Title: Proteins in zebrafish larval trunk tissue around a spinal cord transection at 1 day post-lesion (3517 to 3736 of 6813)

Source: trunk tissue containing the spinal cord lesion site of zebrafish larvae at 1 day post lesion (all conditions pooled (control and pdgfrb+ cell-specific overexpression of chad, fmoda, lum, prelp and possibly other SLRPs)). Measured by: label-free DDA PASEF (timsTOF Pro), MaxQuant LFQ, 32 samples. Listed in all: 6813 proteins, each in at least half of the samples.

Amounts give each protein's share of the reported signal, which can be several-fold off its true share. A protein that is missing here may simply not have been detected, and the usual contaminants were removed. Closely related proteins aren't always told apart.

3517. cert1b – Ceramide transporter 1b | 27 ppm
3518. rrp12 – Ribosomal RNA-processing 12 homolog | 27 ppm
3519. cog5 – Conserved oligomeric Golgi complex subunit 5 | 27 ppm
3520. pum1 – Pumilio RNA-binding family member 1 | 27 ppm
3521. ube2e2 – Ubiquitin-conjugating enzyme E2E 2 | 27 ppm, detected in 19 of 32
3522. si:ch211-127i16.2 – Amine oxidase | 27 ppm
3523. slc2a11b – Si:ch211-207k7.1 protein | 27 ppm
3524. mark2a – Non-specific serine/threonine protein kinase | 27 ppm
3525. gnai2b – Guanine nucleotide binding protein (G protein), alpha inhibiting activity polypeptide 2 | 27 ppm, detected in 31 of 32
3526. comtd1 – Catechol-O-methyltransferase domain-containing 1 | 27 ppm
3527. mcamb – Melanoma cell adhesion molecule b | 27 ppm
3528. fc23c09 – Wu:fc23c09 | 27 ppm
3529. shoc2 – Leucine-rich repeat protein SHOC-2 | 27 ppm
3530. ppwd1 – Peptidylprolyl isomerase domain and WD repeat-containing 1 | 27 ppm
3531. nfyc – Nuclear transcription factor Y, gamma | 27 ppm
3532. pex19 – Peroxin-19 | 27 ppm
3533. cdc16 – Cell division cycle 16 homolog (S. cerevisiae) | 27 ppm
3534. ubfd1 – Ubiquitin family domain-containing 1 | 27 ppm
3535. dcun1d2a – DCN1-like protein | 27 ppm
3536. gstz1 – Maleylacetoacetate isomerase | 27 ppm
3537. ptbp2a – Polypyrimidine tract-binding protein 2a | 27 ppm
3538. agmat – Agmatine ureohydrolase (agmatinase) | 27 ppm, detected in 24 of 32
3539. ppme1 – Protein phosphatase methylesterase 1 | 27 ppm
3540. piwil1 – Piwi-like protein 1 | 27 ppm
3541. ddx56 – RNA helicase | 27 ppm
3542. stt3a – Dolichyl-diphosphooligosaccharide--protein glycotransferase | 27 ppm
3543. dlg3 – Discs, large homolog 3 (Drosophila) | 27 ppm
3544. gna11a – Gna11 protein | 27 ppm
3545. eno1b – 2-phospho-D-glycerate hydro-lyase | 27 ppm
3546. rtn2a – Reticulon | 27 ppm, detected in 24 of 32
3547. pkn1a – Protein kinase C | 27 ppm
3548. ppp1r10 – MHC class I region proline-rich protein CAT53 | 27 ppm
3549. scarb2 – Lysosome membrane protein II | 27 ppm
3550. ankrd28b – Ankyrin repeat domain 28b | 27 ppm
3551. CABZ01034126.1 – BTB domain-containing protein | 27 ppm, detected in 24 of 32
3552. bcr – BCR activator of RhoGEF and GTPase | 27 ppm, detected in 16 of 32
3553. eif4ea – Eukaryotic translation initiation factor 4E-1A | 27 ppm
3554. gatd1 – Glutamine amidotransferase-like class 1 domain-containing protein 1 | 27 ppm
3555. txlnbb – Taxilin beta b | 27 ppm
3556. casp6 – Caspase 6, apoptosis-related cysteine peptidase a | 27 ppm
3557. tbc1d5 – TBC1 domain family, member 5 | 27 ppm
3558. tollip – Toll-interacting protein | 27 ppm
3559. c8a – Complement component 8, alpha polypeptide | 27 ppm, detected in 31 of 32
3560. nop2 – NOP2 nucleolar protein homolog (yeast) | 27 ppm
3561. LOC100330539 – Zinc finger protein 318 | 27 ppm
3562. pdk4 – Protein-serine/threonine kinase | 27 ppm
3563. casp20 – Caspase 20, apoptosis-related cysteine peptidase | 27 ppm
3564. vps36 – Vacuolar protein-sorting-associated protein 36 | 27 ppm
3565. lxn – Latexin | 27 ppm
3566. lgals9l3 – Galectin | 27 ppm
3567. aldh9a1b – 4-trimethylaminobutyraldehyde dehydrogenase B | 27 ppm, detected in 29 of 32
3568. mrpl19 – Mitochondrial ribosomal protein L19 | 27 ppm
3569. nup35 – Nucleoporin NUP35 | 27 ppm
3570. ogal – O-GlcNAcase-like | 27 ppm
3571. col4a5 – Collagen, type IV, alpha 5 (Alport syndrome) | 27 ppm, detected in 24 of 32
3572. hddc2 – 5'-deoxynucleotidase HDDC2 | 27 ppm
3573. zgc:101040 – Arylamine N-acetyltransferase | 27 ppm
3574. mrpl28 – 39S ribosomal protein L28, mitochondrial | 27 ppm
3575. skiv2l – SKI2 homolog, superkiller viralicidic activity 2-like | 27 ppm
3576. aebp1 – AE-binding protein 1 | 27 ppm, detected in 29 of 32
3577. cwf19l1 – CWF19-like protein 1 | 27 ppm
3578. parp4 | 27 ppm
3579. dhodh – Dihydroorotate dehydrogenase (quinone), mitochondrial | 27 ppm
3580. rab5b – RAB5B, member RAS oncogene family | 27 ppm
3581. prxl2a – Peroxiredoxin-like 2A | 27 ppm
3582. taok2a – TAO kinase 2a | 27 ppm
3583. smek1 – Serine/threonine-protein phosphatase 4 regulatory subunit 3 | 27 ppm
3584. gal – Galanin peptides | 27 ppm, detected in 16 of 32
3585. gtpbp1 – GTP-binding protein 1 | 26 ppm
3586. ubxn6 – UBX domain protein 6 | 26 ppm
3587. eef1akmt1 – EEF1A lysine methyltransferase 1 | 26 ppm
3588. ank2b – Ankyrin 2b, neuronal | 26 ppm
3589. zcchc8 – Zinc finger, CCHC domain-containing 8 | 26 ppm
3590. marcksl1b – MARCKS-related protein 1-B | 26 ppm
3591. mrpl21 – Mitochondrial ribosomal protein L21 | 26 ppm
3592. faf2 – Fas-associated factor family member 2 | 26 ppm
3593. sf3b6 – Splicing factor 3B | 26 ppm
3594. ctnnb2 – Catenin, beta 2 | 26 ppm, detected in 24 of 32
3595. atp2a3 – Calcium-transporting ATPase | 26 ppm, detected in 28 of 32
3596. itga3b – Integrin, alpha 3b | 26 ppm
3597. gba2 – Non-lysosomal glucosylceramidase | 26 ppm
3598. dnph1 – 5-hydroxymethyl-dUMP N-hydrolase | 26 ppm, detected in 29 of 32
3599. p3h3 – Procollagen-proline 3-dioxygenase | 26 ppm
3600. nudt1 – Oxidized purine nucleoside triphosphate hydrolase | 26 ppm
3601. aplp2 – Amyloid beta (A4) precursor-like protein 2 | 26 ppm
3602. mrps11 – Mitochondrial ribosomal protein S11 | 26 ppm
3603. eef1e1 – Eukaryotic translation elongation factor 1 epsilon 1 | 26 ppm
3604. kif13ba – Kinesin family member 13Ba | 26 ppm
3605. ptk2bb – Non-specific protein-tyrosine kinase | 26 ppm
3606. wdr48 – WD repeat-containing protein 48 | 26 ppm
3607. obsl1b – Obscurin-like cytoskeletal adaptor 1b | 26 ppm
3608. slc25a37 – Mitoferrin-1 | 26 ppm
3609. arl6ip1 – ADP-ribosylation factor-like 6 interacting protein | 26 ppm, detected in 16 of 32
3610. thbs3b – Thrombospondin-3b | 26 ppm
3611. tln2b – Talin 2b | 26 ppm, detected in 30 of 32
3612. csnk2a2a – Casein kinase 2, alpha prime polypeptide a | 26 ppm
3613. otud6b – Deubiquitinase OTUD6B | 26 ppm
3614. BX005410.1 – Aminopeptidase | 26 ppm
3615. plek – Pleckstrin | 26 ppm
3616. alg1 – ALG1 chitobiosyldiphosphodolichol beta-mannosyltransferase | 26 ppm
3617. stab2 – Stabilin 2 | 26 ppm
3618. coa7 – Cytochrome c oxidase assembly factor 7 | 26 ppm
3619. pi4kaa – Phosphatidylinositol 4-kinase, catalytic, alpha a | 26 ppm
3620. zgc:163073 | 26 ppm, detected in 20 of 32
3621. ublcp1 – Ubiquitin-like domain-containing CTD phosphatase 1 | 26 ppm
3622. arid3b – AT-rich interactive domain 3B (BRIGHT-like) | 26 ppm
3623. akap9 – A kinase (PRKA) anchor protein 9 | 26 ppm, detected in 28 of 32
3624. si:dkeyp-69e1.8 – Si:dkeyp-69e1.8 | 26 ppm
3625. pik3c2a – Phosphatidylinositol-4-phosphate 3-kinase | 26 ppm
3626. pcid2 – PCI domain-containing protein 2 | 26 ppm, detected in 31 of 32
3627. cdk11b – Cyclin-dependent kinase 11B | 26 ppm
3628. pecr – Peroxisomal trans-2-enoyl-CoA reductase | 26 ppm
3629. ints15 – Integrator complex subunit 15 | 26 ppm, detected in 24 of 32
3630. mrpl9 – 39S ribosomal protein L9, mitochondrial | 26 ppm
3631. elmo3 – Engulfment and cell motility 3 | 26 ppm
3632. sart3 – Spliceosome associated factor 3, U4/U6 recycling protein | 26 ppm
3633. si:ch211-152p11.4 – Novel protein similar to vertebrate regulator of G-protein signalling family | 26 ppm
3634. pbx4 – Pbx4 homeodomain protein | 26 ppm
3635. nup88 – Nucleoporin 88 | 26 ppm
3636. nek7 – NIMA (Never in mitosis gene a)-related kinase 7 | 26 ppm
3637. lemd3 – LEM domain-containing 3 | 26 ppm
3638. si:ch211-133n4.4 – Si:ch211-133n4.4 | 26 ppm
3639. rab8a – RAB8A, member RAS oncogene family | 26 ppm
3640. polr3c – DNA-directed RNA polymerase III subunit RPC3 | 26 ppm
3641. prps1b – Ribose-phosphate diphosphokinase | 26 ppm
3642. sart1 – Spliceosome-associated factor 1, recruiter of U4/U6.U5 tri-snRNP | 26 ppm
3643. ctsll – Cathepsin L,-like | 26 ppm, detected in 28 of 32
3644. rbms1b – RNA-binding motif, single stranded-interacting protein 1b | 26 ppm, detected in 24 of 32
3645. atp1a1a.5 – Sodium/potassium-transporting ATPase subunit alpha | 26 ppm
3646. nansb – N-acetylneuraminic acid synthase b | 26 ppm
3647. shc1 – SHC-transforming protein 1 | 26 ppm
3648. ccdc6a – Ccdc6a protein | 26 ppm, detected in 24 of 32
3649. kdelc2 – Protein O-glucosyltransferase 3 | 26 ppm
3650. xpo7 – Exportin 7 | 26 ppm
3651. mrps35 – Small ribosomal subunit protein mS35 | 26 ppm
3652. tbrg4 – Transforming growth factor beta regulator 4 | 26 ppm
3653. dnase1l3 – Deoxyribonuclease | 26 ppm, detected in 29 of 32
3654. numa1 – Nuclear mitotic apparatus protein 1 | 26 ppm, detected in 16 of 32
3655. pcyt1aa – Phosphate cytidylyltransferase 1, choline, alpha a | 26 ppm
3656. palm1b – Paralemmin 1b | 26 ppm
3657. prkcba – Protein kinase C | 26 ppm
3658. stard5 – StAR-related lipid transfer (START) domain-containing 5 | 26 ppm, detected in 30 of 32
3659. si:dkey-21e2.13 – Si:dkey-21e2.13 | 25 ppm
3660. cyp27a7 – Cytochrome P450, family 27, subfamily A, polypeptide 7 | 25 ppm
3661. kpna2 – Importin subunit alpha | 25 ppm
3662. myo1f – Myosin IF | 25 ppm
3663. itchb – E3 ubiquitin-protein ligase | 25 ppm
3664. atxn2l – Ataxin 2-like | 25 ppm
3665. rap2c – Small monomeric GTPase | 25 ppm
3666. haao – 3-hydroxyanthranilate 3,4-dioxygenase | 25 ppm
3667. cfh – Complement factor H | 25 ppm
3668. ppp1r3f – Si:ch211-167b20.8 | 25 ppm
3669. scn4ab – Sodium channel protein type 4 subunit alpha B | 25 ppm, detected in 31 of 32
3670. mrps26 – Mitochondrial ribosomal protein S26 | 25 ppm
3671. wu:fe01c10 – Lysine (K)-specific demethylase 3B | 25 ppm
3672. echdc2 – Enoyl CoA hydratase domain-containing 2 | 25 ppm
3673. unc45a – Protein unc-45 homolog B | 25 ppm
3674. tgm1l4 – Transglutaminase 1-like 4 | 25 ppm
3675. lims2 – LIM domain-containing protein | 25 ppm, detected in 30 of 32
3676. caspa – Caspase a | 25 ppm
3677. bag6 – BCL2-associated athanogene 6 | 25 ppm
3678. mtr – Methionine synthase | 25 ppm
3679. LOC100536948 – Cyclin G-associated kinase | 25 ppm
3680. fam91a1 – Protein FAM91A1 | 25 ppm
3681. si:ch211-117m20.5 – Transcobalamin beta b | 25 ppm
3682. atxn2 – Ataxin 2 | 25 ppm
3683. luc7l3 – LUC7-like 3 pre-mRNA-splicing factor | 25 ppm
3684. cpeb4 – Cytoplasmic polyadenylation element-binding protein 4 | 25 ppm
3685. atp6v1b2 – Vacuolar proton pump subunit B | 25 ppm
3686. si:dkey-194j22.6 – Myosin, light chain kinase 5 | 25 ppm
3687. papola – Polynucleotide adenylyltransferase | 25 ppm
3688. fut9d – Alpha-1,3-fucosyltransferase 9D | 25 ppm
3689. galk2 – Galactokinase 2 | 25 ppm
3690. iqgap2 – IQ motif-containing GTPase-activating protein 2 | 25 ppm
3691. nup37 – Nucleoporin 37 | 25 ppm
3692. atp6v1e1a – ATPase H+-transporting V1 subunit E1a | 25 ppm
3693. eno2 – 2-phospho-D-glycerate hydro-lyase | 25 ppm
3694. si:dkeyp-77c8.3 – Si:dkeyp-77c8.3 | 25 ppm
3695. dab2 – DAB adaptor protein 2 | 25 ppm
3696. abi3b – ABI family, member 3b | 25 ppm
3697. LOC100536173 – Mitochondrial calcium uptake family, member 3b | 25 ppm
3698. lrch3 – Leucine-rich repeats and calponin homology (CH) domain-containing 3 | 25 ppm
3699. ankib1b – RBR-type E3 ubiquitin transferase | 25 ppm, detected in 24 of 32
3700. noc4l – Nucleolar complex protein 4 homolog | 25 ppm
3701. si:ch211-197h24.6 – Si:ch211-197h24.6 | 25 ppm
3702. pla2g4a – Cytosolic phospholipase A2 | 25 ppm
3703. smurf2 – E3 ubiquitin-protein ligase SMURF2 | 25 ppm
3704. nvl – Nuclear VCP-like | 25 ppm, detected in 31 of 32
3705. parp2 – Poly [ADP-ribose] polymerase | 25 ppm
3706. fam114a2 – Family with sequence similarity 114 member A2 | 25 ppm
3707. rnmt – mRNA cap guanine-N(7) methyltransferase | 25 ppm
3708. sarnp – SAP domain-containing ribonucleoprotein | 25 ppm
3709. thrap3b – Thyroid hormone receptor-associated protein 3b | 25 ppm
3710. si:ch1073-89b12.1 – EPS8-like 2 | 25 ppm
3711. slc25a21 – Solute carrier family 25 member 21 | 25 ppm
3712. tarsl2 – Threonyl-tRNA synthetase | 25 ppm, detected in 16 of 32
3713. klhl40a – Kelch-like protein 40a | 25 ppm
3714. dbnla – Drebrin-like a | 25 ppm
3715. ifi30 – Gamma-interferon-inducible lysosomal thiol reductase | 25 ppm
3716. ccdc43 – Coiled-coil domain-containing protein 43 | 25 ppm
3717. mecr – Enoyl-[acyl-carrier-protein] reductase, mitochondrial | 25 ppm
3718. atp6v0a1a – V-type proton ATPase subunit a | 25 ppm
3719. hspb3 – Heat shock protein, alpha-crystallin-related, b3 | 25 ppm
3720. acaca – Acetyl-CoA carboxylase | 25 ppm
3721. prim1 – DNA primase | 25 ppm
3722. dis3 – DIS3 exosome endoribonuclease and 3-5 exoribonuclease | 25 ppm
3723. rhogc – Ras homolog gene family, member Gc | 25 ppm, detected in 31 of 32
3724. tmx2a – Thioredoxin-related transmembrane protein 2-A | 25 ppm, detected in 31 of 32
3725. ncbp2as2 – Si:ch211-162e15.3 | 25 ppm
3726. pde12 – Phosphodiesterase 12 | 25 ppm
3727. gclm – GCS light chain | 25 ppm
3728. slc8a2b – Solute carrier family 8 member 2b | 25 ppm
3729. LOC101886527 – Phenylalanyl-tRNA synthetase | 25 ppm
3730. abcb10 – ATP-binding cassette, sub-family B (MDR/TAP), member 10 | 25 ppm
3731. glipr2 – SCP domain-containing protein | 25 ppm, detected in 29 of 32
3732. nudt17 – m7GpppN-mRNA hydrolase NUDT17 | 25 ppm, detected in 30 of 32
3733. rfc2 – Replication factor C (activator 1) 2 | 25 ppm
3734. prrc2c – Proline-rich coiled-coil 2C | 25 ppm
3735. hspbp1 – HSPA (heat shock 70kDa)-binding protein, cytoplasmic cochaperone 1 | 25 ppm
3736. nup54 – Nucleoporin 54 | 25 ppm